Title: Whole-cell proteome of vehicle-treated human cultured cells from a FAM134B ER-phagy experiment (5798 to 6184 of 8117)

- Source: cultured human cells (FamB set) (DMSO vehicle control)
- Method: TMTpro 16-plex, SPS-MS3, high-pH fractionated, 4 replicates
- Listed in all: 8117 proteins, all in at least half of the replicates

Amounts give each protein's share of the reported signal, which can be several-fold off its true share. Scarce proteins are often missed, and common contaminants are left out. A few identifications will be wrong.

5798. LRRC4B – Leucine-rich repeat-containing protein 4B [24 ppm]
5799. SLC29A2 – Equilibrative nucleoside transporter 2 [24 ppm]
5800. PHF21A – PHD finger protein 21A [24 ppm]
5801. CHRAC1 – Chromatin accessibility complex protein 1 [24 ppm]
5802. ZNF787 – Zinc finger protein 787 [24 ppm]
5803. ZZZ3 – ZZ-type zinc finger-containing protein 3 [24 ppm]
5804. STX10 – Syntaxin-10 [24 ppm]
5805. CDK10 – Cyclin-dependent kinase 10 [24 ppm]
5806. EEIG2 – EEIG family member 2 [24 ppm]
5807. COA1 – Cytochrome c oxidase assembly factor 1 homolog [24 ppm]
5808. RIC1 – Guanine nucleotide exchange factor subunit RIC1 [24 ppm]
5809. BAG1 – BAG family molecular chaperone regulator 1 [24 ppm]
5810. BRCC3 – Lys-63-specific deubiquitinase BRCC36 [24 ppm]
5811. ICMT – Protein-S-isoprenylcysteine O-methyltransferase [24 ppm]
5812. HSD17B8 – (3R)-3-hydroxyacyl-CoA dehydrogenase [24 ppm]
5813. RC3H1 – Roquin-1 [24 ppm]
5814. SYNJ1 – Synaptojanin-1 [24 ppm]
5815. SNX24 – Sorting nexin-24 [24 ppm]
5816. COA6 – Cytochrome c oxidase assembly factor 6 homolog [24 ppm]
5817. CD81 – CD81 antigen [24 ppm]
5818. BCOR – BCL-6 corepressor [23 ppm]
5819. PLD1 – Phospholipase D1 [23 ppm]
5820. OXNAD1 – Oxidoreductase NAD-binding domain-containing protein 1 [23 ppm]
5821. RELB – Transcription factor RelB [23 ppm]
5822. IFIT3 – Interferon-induced protein with tetratricopeptide repeats 3 [23 ppm]
5823. FAM118A – Protein FAM118A [23 ppm]
5824. ALKBH2 – DNA oxidative demethylase ALKBH2 [23 ppm]
5825. TBPL1 – TATA box-binding protein-like 1 [23 ppm]
5826. EDRF1 – Erythroid differentiation-related factor 1 [23 ppm]
5827. TRAPPC2L – Trafficking protein particle complex subunit 2-like protein [23 ppm]
5828. FPGS – Folylpolyglutamate synthase, mitochondrial [23 ppm]
5829. TRIM22 – E3 ubiquitin-protein ligase TRIM22 [23 ppm]
5830. BAHD1 – Bromo adjacent homology domain-containing 1 protein [23 ppm]
5831. DTX2 – Probable E3 ubiquitin-protein ligase DTX2 [23 ppm]
5832. ASF1A – Histone chaperone ASF1A [23 ppm]
5833. PYROXD1 – Pyridine nucleotide-disulfide oxidoreductase domain-containing protein 1 [23 ppm]
5834. MRPS18C – Small ribosomal subunit protein bS18m [23 ppm]
5835. HECTD4 – Probable E3 ubiquitin-protein ligase HECTD4 [23 ppm]
5836. EME1 – Structure-specific endonuclease subunit EME1 [23 ppm]
5837. FAM98C – Protein FAM98C [23 ppm]
5838. HEATR5A – HEAT repeat-containing protein 5A [23 ppm]
5839. RUFY3 – Protein RUFY3 [23 ppm]
5840. CIC – Protein capicua homolog [23 ppm]
5841. MTMR14 – Phosphatidylinositol-3,5-bisphosphate 3-phosphatase MTMR14 [23 ppm]
5842. CGB3 – Choriogonadotropin subunit beta 3 [23 ppm]
5843. BMPR1A – Bone morphogenetic protein receptor type-1A [23 ppm]
5844. GRK6 – G protein-coupled receptor kinase 6 [23 ppm]
5845. OPLAH – 5-oxoprolinase [23 ppm]
5846. YPEL5 – Protein yippee-like 5 [23 ppm]
5847. PNMA2 – Paraneoplastic antigen Ma2 [23 ppm]
5848. STYX – Serine/threonine/tyrosine-interacting protein [23 ppm]
5849. TSPAN6 – Tetraspanin-6 [23 ppm]
5850. MRTFA – Myocardin-related transcription factor A [23 ppm]
5851. HAUS1 – HAUS augmin-like complex subunit 1 [23 ppm]
5852. CLEC11A – C-type lectin domain family 11 member A [23 ppm]
5853. SAP30 – Histone deacetylase complex subunit SAP30 [23 ppm]
5854. SIPA1L3 – Signal-induced proliferation-associated 1-like protein 3 [23 ppm]
5855. TNFRSF12A – Tumor necrosis factor receptor superfamily member 12A [23 ppm]
5856. GFPT2 – Glutamine--fructose-6-phosphate aminotransferase [isomerizing] 2 [23 ppm]
5857. PDLIM3 – PDZ and LIM domain protein 3 [23 ppm]
5858. PTCD2 – Pentatricopeptide repeat-containing protein 2, mitochondrial [23 ppm]
5859. STIM2 – Stromal interaction molecule 2 [23 ppm]
5860. MAZ – Myc-associated zinc finger protein [23 ppm]
5861. GK – Glycerol kinase [23 ppm]
5862. NUFIP1 – FMR1-interacting protein NUFIP1 [23 ppm]
5863. SLC25A40 – Mitochondrial glutathione transporter SLC25A40 [23 ppm]
5864. CNOT6 – CCR4-NOT transcription complex subunit 6 [23 ppm]
5865. STEAP1 – STEAP1 protein [23 ppm]
5866. IQSEC2 – IQ motif and SEC7 domain-containing protein 2 [23 ppm]
5867. KDSR – 3-ketodihydrosphingosine reductase [23 ppm]
5868. MRPL18 – Large ribosomal subunit protein uL18m [23 ppm]
5869. DHRS13 – Dehydrogenase/reductase SDR family member 13 [23 ppm]
5870. NCOA6 – Nuclear receptor coactivator 6 [23 ppm]
5871. TSEN15 – tRNA-splicing endonuclease subunit Sen15 [23 ppm]
5872. TIMM8B – Mitochondrial import inner membrane translocase subunit Tim8 B [23 ppm]
5873. CASP4 – Caspase-4 [23 ppm]
5874. ARID5B – AT-rich interactive domain-containing protein 5B [23 ppm]
5875. C5orf22 – UPF0489 protein C5orf22 [23 ppm]
5876. IL17RA – Interleukin-17 receptor A [23 ppm]
5877. DCTD – Deoxycytidylate deaminase [23 ppm]
5878. UBE2G1 – Ubiquitin-conjugating enzyme E2 G1 [23 ppm]
5879. GAMT – Guanidinoacetate N-methyltransferase [23 ppm]
5880. WWC2 – Protein WWC2 [23 ppm]
5881. AGA – N(4)-(beta-N-acetylglucosaminyl)-L-asparaginase [23 ppm]
5882. GLCE – D-glucuronyl C5-epimerase [23 ppm]
5883. PPP4R4 – Serine/threonine-protein phosphatase 4 regulatory subunit 4 [23 ppm]
5884. CENPS – Centromere protein S [23 ppm]
5885. ALG3 – Dol-P-Man:Man(5)GlcNAc(2)-PP-Dol alpha-1,3-mannosyltransferase [22 ppm]
5886. KLHL7 – Kelch-like protein 7 [22 ppm]
5887. LIAS – Lipoyl synthase, mitochondrial [22 ppm]
5888. ADCY6 – Adenylate cyclase type 6 [22 ppm]
5889. ZNF646 – Zinc finger protein 646 [22 ppm]
5890. R3HDM1 – R3H domain-containing protein 1 [22 ppm]
5891. ATF3 – Cyclic AMP-dependent transcription factor ATF-3 [22 ppm]
5892. PDCL – Phosducin-like protein [22 ppm]
5893. UBIAD1 – UbiA prenyltransferase domain-containing protein 1 [22 ppm]
5894. ZNF845 – Zinc finger protein 845 [22 ppm]
5895. DNAJC16 – DnaJ homolog subfamily C member 16 [22 ppm]
5896. MT-ND2 – NADH-ubiquinone oxidoreductase chain 2 [22 ppm]
5897. MSRB3 – Methionine-R-sulfoxide reductase B3 [22 ppm]
5898. ERG28 – Ergosterol biosynthetic protein 28 homolog [22 ppm]
5899. NDUFAF5 – Arginine-hydroxylase NDUFAF5, mitochondrial [22 ppm]
5900. TRMT11 – tRNA (guanine(10)-N(2))-methyltransferase TRMT11 [22 ppm]
5901. SLC12A9 – Solute carrier family 12 member 9 [22 ppm]
5902. VANGL2 – Vang-like protein 2 [22 ppm]
5903. SETMAR – Histone-lysine N-methyltransferase SETMAR [22 ppm]
5904. MCM10 – Protein MCM10 homolog [22 ppm]
5905. CSNK1G1 – Casein kinase I isoform gamma-1 [22 ppm]
5906. NAF1 – H/ACA ribonucleoprotein complex non-core subunit NAF1 [22 ppm]
5907. STEAP2 – Metalloreductase STEAP2 [22 ppm]
5908. RAP2A – Ras-related protein Rap-2a [22 ppm]
5909. DMTN – Dematin [22 ppm]
5910. ACTR1B – Beta-centractin [22 ppm]
5911. VAMP8 – Vesicle-associated membrane protein 8 [22 ppm]
5912. HPS5 – BLOC-2 complex member HPS5 [22 ppm]
5913. APOBEC3F – DNA dC->dU-editing enzyme APOBEC-3F [22 ppm]
5914. SELENOK – Selenoprotein K [22 ppm]
5915. MROH1 – Maestro heat-like repeat-containing protein family member 1 [22 ppm]
5916. ABL1 – Tyrosine-protein kinase ABL1 [22 ppm]
5917. SSC4D – Scavenger receptor cysteine-rich domain-containing group B protein [22 ppm]
5918. ALG2 – Alpha-1,3/1,6-mannosyltransferase ALG2 [22 ppm]
5919. ATG12 – Ubiquitin-like protein ATG12 [22 ppm]
5920. ARFIP2 – Arfaptin-2 [22 ppm]
5921. IGFBP7 – Insulin-like growth factor-binding protein 7 [22 ppm]
5922. ATXN1L – Ataxin-1-like [22 ppm]
5923. TNKS – Poly [ADP-ribose] polymerase tankyrase-1 [22 ppm]
5924. RAD51B – DNA repair protein RAD51 homolog 2 [22 ppm]
5925. TNFAIP2 – Tumor necrosis factor alpha-induced protein 2 [22 ppm]
5926. SLF1 – SMC5-SMC6 complex localization factor protein 1 [22 ppm]
5927. MRM2 – rRNA methyltransferase 2, mitochondrial [22 ppm]
5928. TMEM120B – Transmembrane protein 120B [22 ppm]
5929. COL4A2 – Collagen alpha-2(IV) chain [22 ppm]
5930. SLC35F2 – Solute carrier family 35 member F2 [22 ppm]
5931. ARSB – Arylsulfatase B [22 ppm]
5932. OFD1 – Centriole and centriolar satellite protein OFD1 [22 ppm]
5933. TSEN54 – tRNA-splicing endonuclease subunit Sen54 [22 ppm]
5934. NUDT3 – Diphosphoinositol polyphosphate phosphohydrolase 1 [22 ppm]
5935. MRPL35 – Large ribosomal subunit protein bL35m [22 ppm]
5936. CENPX – Centromere protein X [22 ppm]
5937. AGGF1 – Angiogenic factor with G patch and FHA domains 1 [22 ppm]
5938. CBR4 – 3-oxoacyl-[acyl-carrier-protein] reductase [22 ppm]
5939. KTI12 – Protein KTI12 homolog [22 ppm]
5940. BPHL – Serine hydrolase BPHL [22 ppm]
5941. PPP1R13B – Apoptosis-stimulating of p53 protein 1 [22 ppm]
5942. COQ8A – Atypical kinase COQ8A, mitochondrial [22 ppm]
5943. CLDND1 – Claudin domain-containing protein 1 [22 ppm]
5944. THEM4 – Acyl-coenzyme A thioesterase THEM4 [22 ppm]
5945. IFIT1 – Antiviral innate immune response effector IFIT1 [22 ppm]
5946. ADI1 – Acireductone dioxygenase [22 ppm]
5947. UNC13B – Protein unc-13 homolog B [22 ppm]
5948. GJA1 – Gap junction alpha-1 protein [22 ppm]
5949. DPP8 – Dipeptidyl peptidase 8 [22 ppm]
5950. ZNF579 – Zinc finger protein 579 [22 ppm]
5951. TCF12 – Transcription factor 12 [22 ppm]
5952. RPS6KC1 – Ribosomal protein S6 kinase delta-1 [22 ppm]
5953. ITPR2 – Inositol 1,4,5-trisphosphate-gated calcium channel ITPR2 [22 ppm]
5954. PLCB1 – 1-phosphatidylinositol 4,5-bisphosphate phosphodiesterase beta-1 [22 ppm]
5955. TMEM115 – Transmembrane protein 115 [22 ppm]
5956. TSPYL4 – Testis-specific Y-encoded-like protein 4 [22 ppm]
5957. METAP1D – Methionine aminopeptidase 1D, mitochondrial [22 ppm]
5958. NAA30 – N-alpha-acetyltransferase 30 [22 ppm]
5959. BBS2 – BBSome complex member BBS2 [22 ppm]
5960. KAT2A – Histone acetyltransferase KAT2A [22 ppm]
5961. DAB2IP – Disabled homolog 2-interacting protein [22 ppm]
5962. KIF3C – Kinesin-like protein KIF3C [21 ppm]
5963. SLC20A2 – Sodium-dependent phosphate transporter 2 [21 ppm]
5964. C5orf24 – UPF0461 protein C5orf24 [21 ppm]
5965. TMEM11 – Transmembrane protein 11, mitochondrial [21 ppm]
5966. GTF3A – Transcription factor IIIA [21 ppm]
5967. PDK3 – [Pyruvate dehydrogenase (acetyl-transferring)] kinase isozyme 3, mitochondrial [21 ppm]
5968. UCKL1 – Uridine-cytidine kinase-like 1 [21 ppm]
5969. FHIP1B – FHF complex subunit HOOK-interacting protein 1B [21 ppm]
5970. EMB – Embigin [21 ppm]
5971. CETN3 – Centrin-3 [21 ppm]
5972. RHBDD2 – Rhomboid domain-containing protein 2 [21 ppm]
5973. PIGU – GPI-anchor transamidase component PIGU [21 ppm]
5974. FITM2 – Acyl-coenzyme A diphosphatase FITM2 [21 ppm]
5975. ETS1 – Protein C-ets-1 [21 ppm]
5976. BDH2 – Dehydrogenase/reductase SDR family member 6 [21 ppm]
5977. WDR20 – WD repeat-containing protein 20 [21 ppm]
5978. MMAA – Methylmalonic aciduria type A protein, mitochondrial [21 ppm]
5979. PIK3CA – Phosphatidylinositol 4,5-bisphosphate 3-kinase catalytic subunit alpha isoform [21 ppm]
5980. CHPF – Chondroitin sulfate synthase 2 [21 ppm]
5981. RAB43 – Ras-related protein Rab-43 [21 ppm]
5982. NOL12 – Nucleolar protein 12 [21 ppm]
5983. DHDDS – Dehydrodolichyl diphosphate synthase complex subunit DHDDS [21 ppm]
5984. PIP4P1 – Type 1 phosphatidylinositol 4,5-bisphosphate 4-phosphatase [21 ppm]
5985. PTTG1 – Securin [21 ppm]
5986. FANCA – Fanconi anemia group A protein [21 ppm]
5987. GNB1L – Guanine nucleotide-binding protein subunit beta-like protein 1 [21 ppm]
5988. XAGE2 – X antigen family member 2 [21 ppm]
5989. WDTC1 – WD and tetratricopeptide repeats protein 1 [21 ppm]
5990. GNPTG – N-acetylglucosamine-1-phosphotransferase subunit gamma [21 ppm]
5991. NSUN6 – tRNA (cytosine(72)-C(5))-methyltransferase NSUN6 [21 ppm]
5992. GPATCH2 – G patch domain-containing protein 2 [21 ppm]
5993. ID1 – DNA-binding protein inhibitor ID-1 [21 ppm]
5994. NCOA1 – Nuclear receptor coactivator 1 [21 ppm]
5995. FBXO21 – F-box only protein 21 [21 ppm]
5996. MAPK3 – Mitogen-activated protein kinase 3 [21 ppm]
5997. GPNMB – Transmembrane glycoprotein NMB [21 ppm]
5998. DOLPP1 – Dolichyldiphosphatase 1 [21 ppm]
5999. RNASEH2C – Ribonuclease H2 subunit C [21 ppm]
6000. CDAN1 – Codanin-1 [21 ppm]
6001. ELF2 – ETS-related transcription factor Elf-2 [21 ppm]
6002. CTDSPL – CTD small phosphatase-like protein [21 ppm]
6003. CD55 – Complement decay-accelerating factor [21 ppm]
6004. HEMK2 – Methyltransferase HEMK2 [21 ppm]
6005. ITM2C – Integral membrane protein 2C [21 ppm]
6006. CSDC2 – Cold shock domain-containing protein C2 [21 ppm]
6007. RABL2B – Rab-like protein 2B [21 ppm]
6008. ZBED4 – Zinc finger BED domain-containing protein 4 [21 ppm]
6009. ANKRD34C – Ankyrin repeat domain-containing protein 34C [21 ppm]
6010. FOXM1 – Forkhead box protein M1 [21 ppm]
6011. STX6 – Syntaxin-6 [21 ppm]
6012. ZHX3 – Zinc fingers and homeoboxes protein 3 [21 ppm]
6013. ZBTB17 – Zinc finger and BTB domain-containing protein 17 [21 ppm]
6014. TADA1 – Transcriptional adapter 1 [21 ppm]
6015. TFDP1 – Transcription factor Dp-1 [21 ppm]
6016. FAM241B – Protein FAM241B [21 ppm]
6017. REEP3 – Receptor expression-enhancing protein 3 [21 ppm]
6018. RCCD1 – RCC1 domain-containing protein 1 [21 ppm]
6019. PSMG4 – Proteasome assembly chaperone 4 [21 ppm]
6020. MAOB – Amine oxidase [flavin-containing] B [21 ppm]
6021. ZNF48 – Zinc finger protein 48 [21 ppm]
6022. SVIP – Small VCP/p97-interacting protein [21 ppm]
6023. RLIM – E3 ubiquitin-protein ligase RLIM [21 ppm]
6024. TRPM4 – Transient receptor potential cation channel subfamily M member 4 [21 ppm]
6025. TMEM120A – Transmembrane protein 120A [21 ppm]
6026. CYBRD1 – Plasma membrane ascorbate-dependent reductase CYBRD1 [21 ppm]
6027. POC1A – POC1 centriolar protein homolog A [21 ppm]
6028. BCORL1 – BCL-6 corepressor-like protein 1 [21 ppm]
6029. CNNM2 – Metal transporter CNNM2 [21 ppm]
6030. ARPP19 – cAMP-regulated phosphoprotein 19 [21 ppm]
6031. PTPN18 – Tyrosine-protein phosphatase non-receptor type 18 [21 ppm]
6032. ZNF691 – Zinc finger protein 691 [21 ppm]
6033. DONSON – Protein downstream neighbor of Son [21 ppm]
6034. ARV1 – Protein ARV1 [21 ppm]
6035. MLLT1 – Protein ENL [21 ppm]
6036. SERGEF – Secretion-regulating guanine nucleotide exchange factor [21 ppm]
6037. GABARAP – Gamma-aminobutyric acid receptor-associated protein [20 ppm]
6038. GALNT14 – Polypeptide N-acetylgalactosaminyltransferase 14 [20 ppm]
6039. PCYT1A – Choline-phosphate cytidylyltransferase A [20 ppm]
6040. CDC25B – M-phase inducer phosphatase 2 [20 ppm]
6041. VMA21 – Vacuolar ATPase assembly integral membrane protein VMA21 [20 ppm]
6042. DNAJC14 – DnaJ homolog subfamily C member 14 [20 ppm]
6043. CSNK1D – Casein kinase I isoform delta [20 ppm]
6044. PCNX3 – Pecanex-like protein 3 [20 ppm]
6045. MON1B – Vacuolar fusion protein MON1 homolog B [20 ppm]
6046. SNTA1 – Alpha-1-syntrophin [20 ppm]
6047. CDC26 – Anaphase-promoting complex subunit CDC26 [20 ppm]
6048. CADM3 – Cell adhesion molecule 3 [20 ppm]
6049. CYP2S1 – Cytochrome P450 2S1 [20 ppm]
6050. UBP1 – Upstream-binding protein 1 [20 ppm]
6051. PHAF1 – Phagosome assembly factor 1 [20 ppm]
6052. CLIC3 – Chloride intracellular channel protein 3 [20 ppm]
6053. MSL3 – MSL complex subunit 3 [20 ppm]
6054. TPST2 – Protein-tyrosine sulfotransferase 2 [20 ppm]
6055. CTH – Cystathionine gamma-lyase [20 ppm]
6056. SREK1IP1 – Protein SREK1IP1 [20 ppm]
6057. CCNDBP1 – Cyclin-D1-binding protein 1 [20 ppm]
6058. TNRC18 – Trinucleotide repeat-containing gene 18 protein [20 ppm]
6059. APAF1 – Apoptotic protease-activating factor 1 [20 ppm]
6060. ASDURF – ASNSD1 upstream open reading frame protein [20 ppm]
6061. TRPC4AP – Short transient receptor potential channel 4-associated protein [20 ppm]
6062. TVP23C – Golgi apparatus membrane protein TVP23 homolog C [20 ppm]
6063. DCAF8L2 – DDB1- and CUL4-associated factor 8-like protein 2 [20 ppm]
6064. ARL8A – ADP-ribosylation factor-like protein 8A [20 ppm]
6065. DIPK1A – Divergent protein kinase domain 1A [20 ppm]
6066. ACBD6 – Acyl-CoA-binding domain-containing protein 6 [20 ppm]
6067. SRSF8 – Serine/arginine-rich splicing factor 8 [20 ppm]
6068. CMTR2 – Cap-specific mRNA (nucleoside-2'-O-)-methyltransferase 2 [20 ppm]
6069. SUPT4H1 – Transcription elongation factor SPT4 [20 ppm]
6070. UGT8 – 2-hydroxyacylsphingosine 1-beta-galactosyltransferase [20 ppm]
6071. TRPT1 – tRNA 2'-phosphotransferase 1 [20 ppm]
6072. ACOT8 – Acyl-coenzyme A thioesterase 8 [20 ppm]
6073. MEX3C – RNA-binding E3 ubiquitin-protein ligase MEX3C [20 ppm]
6074. SORL1 – Sortilin-related receptor [20 ppm]
6075. SENP7 – Sentrin-specific protease 7 [20 ppm]
6076. MARK3 – MAP/microtubule affinity-regulating kinase 3 [20 ppm]
6077. RABAC1 – Prenylated Rab acceptor protein 1 [20 ppm]
6078. C1orf21 – Uncharacterized protein C1orf21 [20 ppm]
6079. GFER – FAD-linked sulfhydryl oxidase ALR [20 ppm]
6080. CDC7 – Cell division cycle 7-related protein kinase [20 ppm]
6081. MAN2C1 – Alpha-mannosidase 2C1 [20 ppm]
6082. PSPH – Phosphoserine phosphatase [20 ppm]
6083. ZSCAN26 – Zinc finger and SCAN domain-containing protein 26 [20 ppm]
6084. FTL – Ferritin light chain [20 ppm]
6085. NEURL4 – Neuralized-like protein 4 [20 ppm]
6086. OVCA2 – Esterase OVCA2 [20 ppm]
6087. ABHD16A – Phosphatidylserine lipase ABHD16A [20 ppm]
6088. TRMT13 – tRNA:m(4)X modification enzyme TRM13 homolog [20 ppm]
6089. MBD4 – Methyl-CpG-binding domain protein 4 [20 ppm]
6090. CENPW – Centromere protein W [20 ppm]
6091. RELL1 – RELT-like protein 1 [20 ppm]
6092. RTKN – Rhotekin [20 ppm]
6093. PBX1 – Pre-B-cell leukemia transcription factor 1 [20 ppm]
6094. NR2F6 – Nuclear receptor subfamily 2 group F member 6 [20 ppm]
6095. MOXD1 – DBH-like monooxygenase protein 1 [20 ppm]
6096. DDR1 – Epithelial discoidin domain-containing receptor 1 [20 ppm]
6097. CBSL – Cystathionine beta-synthase-like protein [20 ppm]
6098. TM7SF3 – Transmembrane 7 superfamily member 3 [20 ppm]
6099. MBTPS1 – Membrane-bound transcription factor site-1 protease [20 ppm]
6100. TRO – Trophinin [20 ppm]
6101. HPS6 – BLOC-2 complex member HPS6 [20 ppm]
6102. CECR2 – Chromatin remodeling regulator CECR2 [20 ppm]
6103. PLEKHG4 – Puratrophin-1 [20 ppm]
6104. GGT7 – Glutathione hydrolase 7 [20 ppm]
6105. RNF169 – E3 ubiquitin-protein ligase RNF169 [20 ppm]
6106. FLYWCH2 – FLYWCH family member 2 [20 ppm]
6107. STMN3 – Stathmin-3 [20 ppm]
6108. CLEC2B – C-type lectin domain family 2 member B [20 ppm]
6109. TICRR – Treslin [19 ppm]
6110. PREX1 – Phosphatidylinositol 3,4,5-trisphosphate-dependent Rac exchanger 1 protein [19 ppm]
6111. RNF5 – E3 ubiquitin-protein ligase RNF5 [19 ppm]
6112. KAT6B – Histone acetyltransferase KAT6B [19 ppm]
6113. ACD – Adrenocortical dysplasia protein homolog [19 ppm]
6114. FMC1 – Protein FMC1 homolog [19 ppm]
6115. RNF168 – E3 ubiquitin-protein ligase RNF168 [19 ppm]
6116. NKAPD1 – Uncharacterized protein NKAPD1 [19 ppm]
6117. SLC30A5 – Proton-coupled zinc antiporter SLC30A5 [19 ppm]
6118. FAM169A – Soluble lamin-associated protein of 75 kDa [19 ppm]
6119. MYD88 – Myeloid differentiation primary response protein MyD88 [19 ppm]
6120. TFEB – Transcription factor EB [19 ppm]
6121. WIPF1 – WAS/WASL-interacting protein family member 1 [19 ppm]
6122. GLRX – Glutaredoxin-1 [19 ppm]
6123. TRAPPC10 – Trafficking protein particle complex subunit 10 [19 ppm]
6124. NLRX1 – NLR family member X1 [19 ppm]
6125. ZBTB7B – Zinc finger and BTB domain-containing protein 7B [19 ppm]
6126. GULP1 – PTB domain-containing engulfment adapter protein 1 [19 ppm]
6127. MANBAL – Protein MANBAL [19 ppm]
6128. ESRRA – Steroid hormone receptor ERR1 [19 ppm]
6129. PCBD2 – Pterin-4-alpha-carbinolamine dehydratase 2 [19 ppm]
6130. WASF1 – Actin-binding protein WASF1 [19 ppm]
6131. RALGAPA2 – Ral GTPase-activating protein subunit alpha-2 [19 ppm]
6132. RAB33B – Ras-related protein Rab-33B [19 ppm]
6133. TK2 – Thymidine kinase 2, mitochondrial [19 ppm]
6134. RUNX1 – Runt-related transcription factor 1 [19 ppm]
6135. EGFL7 – Epidermal growth factor-like protein 7 [19 ppm]
6136. CCDC97 – Coiled-coil domain-containing protein 97 [19 ppm]
6137. CPM – Carboxypeptidase M [19 ppm]
6138. FRAS1 – Extracellular matrix organizing protein FRAS1 [19 ppm]
6139. TMEM245 – Transmembrane protein 245 [19 ppm]
6140. TPPP3 – Tubulin polymerization-promoting protein family member 3 [19 ppm]
6141. ARL6 – ADP-ribosylation factor-like protein 6 [19 ppm]
6142. DNPH1 – 5-hydroxymethyl-dUMP N-hydrolase [19 ppm]
6143. C1D – Nuclear nucleic acid-binding protein C1D [19 ppm]
6144. ATRAID – All-trans retinoic acid-induced differentiation factor [19 ppm]
6145. STARD3 – StAR-related lipid transfer protein 3 [19 ppm]
6146. SH3BP5L – SH3 domain-binding protein 5-like [19 ppm]
6147. AP1S2 – AP-1 complex subunit sigma-2 [19 ppm]
6148. TDG – G/T mismatch-specific thymine DNA glycosylase [19 ppm]
6149. NFYB – Nuclear transcription factor Y subunit beta [19 ppm]
6150. DEDD – Death effector domain-containing protein [19 ppm]
6151. MED20 – Mediator of RNA polymerase II transcription subunit 20 [19 ppm]
6152. KXD1 – KxDL motif-containing protein 1 [19 ppm]
6153. USP33 – Ubiquitin carboxyl-terminal hydrolase 33 [19 ppm]
6154. MAF1 – Repressor of RNA polymerase III transcription MAF1 homolog [19 ppm]
6155. ERLEC1 – Endoplasmic reticulum lectin 1 [19 ppm]
6156. SYS1 – Protein SYS1 homolog [19 ppm]
6157. COMMD2 – COMM domain-containing protein 2 [19 ppm]
6158. LAGE3 – EKC/KEOPS complex subunit LAGE3 [19 ppm]
6159. ALG6 – Dolichyl pyrophosphate Man9GlcNAc2 alpha-1,3-glucosyltransferase [19 ppm]
6160. ULK3 – Serine/threonine-protein kinase ULK3 [19 ppm]
6161. SQOR – Sulfide:quinone oxidoreductase, mitochondrial [19 ppm]
6162. TRAM2 – Translocating chain-associated membrane protein 2 [19 ppm]
6163. DAD1 – Dolichyl-diphosphooligosaccharide--protein glycosyltransferase subunit DAD1 [19 ppm]
6164. DIS3L – DIS3-like exonuclease 1 [19 ppm]
6165. MCL1 – Induced myeloid leukemia cell differentiation protein Mcl-1 [19 ppm]
6166. APEX2 – DNA-(apurinic or apyrimidinic site) endonuclease 2 [19 ppm]
6167. SNX11 – Sorting nexin-11 [19 ppm]
6168. NAGPA – N-acetylglucosamine-1-phosphodiester alpha-N-acetylglucosaminidase [19 ppm]
6169. USP30 – Ubiquitin carboxyl-terminal hydrolase 30 [19 ppm]
6170. IMPACT – Protein IMPACT [19 ppm]
6171. TIMP2 – Metalloproteinase inhibitor 2 [19 ppm]
6172. NEK1 – Serine/threonine-protein kinase Nek1 [19 ppm]
6173. KHDC4 – KH homology domain-containing protein 4 [19 ppm]
6174. ARL2BP – ADP-ribosylation factor-like protein 2-binding protein [19 ppm]
6175. AP5Z1 – AP-5 complex subunit zeta-1 [19 ppm]
6176. METTL21A – Protein N-lysine methyltransferase METTL21A [19 ppm]
6177. RABEP2 – Rab GTPase-binding effector protein 2 [19 ppm]
6178. PHF20 – PHD finger protein 20 [19 ppm]
6179. DTNBP1 – Dysbindin [19 ppm]
6180. DESI1 – Desumoylating isopeptidase 1 [19 ppm]
6181. GRN – Progranulin [19 ppm]
6182. EOGT – EGF domain-specific O-linked N-acetylglucosamine transferase [19 ppm]
6183. NCOA3 – Nuclear receptor coactivator 3 [19 ppm]
6184. ANKRD1 – Ankyrin repeat domain-containing protein 1 [19 ppm]